eEF1alpha2 Elongation factor 1-alpha 2 in Drosophila melanogaster [P05303]

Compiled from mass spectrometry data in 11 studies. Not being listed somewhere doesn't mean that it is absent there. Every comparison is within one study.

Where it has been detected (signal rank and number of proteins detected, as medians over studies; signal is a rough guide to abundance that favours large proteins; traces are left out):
* head — #230 of 4600 (4 studies, 190 to 260)
* flight muscle — #190 of 2200 (1 study)
* whole body — #470 of 4900 (2 studies, 340 to 600)
* S2R+ cells — #850 of 4200 (1 study)
* testis — #2300 of 5700 (1 study)
* prepupa — #4200 of 6900 (1 study)

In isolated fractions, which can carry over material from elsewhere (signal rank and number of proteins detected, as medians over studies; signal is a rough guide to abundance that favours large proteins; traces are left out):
* brain, mitochondria — #78 of 2000 (1 study)

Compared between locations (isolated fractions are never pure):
* jump muscle vs flight muscle [Drosophila melanogaster]: 1.3x higher (n=2)